Title: TGGT1_226250 (DEAD (Asp-Glu-Ala-Asp) box polypeptide DDX3X), Toxoplasma gondii

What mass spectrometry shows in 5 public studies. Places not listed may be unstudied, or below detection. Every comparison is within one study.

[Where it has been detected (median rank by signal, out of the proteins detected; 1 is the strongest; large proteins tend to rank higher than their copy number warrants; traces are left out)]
• tachyzoites — #95 of 4400 (3 studies, 89 to 160)
• cultured cells — #140 of 2600 (1 study)

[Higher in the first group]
• Toxoplasma gondii infection vs uninfected, in cultured human cells: quantified only in infected (n=6)

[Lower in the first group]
• iron depletion (deferoxamine) vs control, in Toxoplasma gondii GT1 tachyzoites purified from infected human foreskin fibroblast cultures: 1.6x (n=3)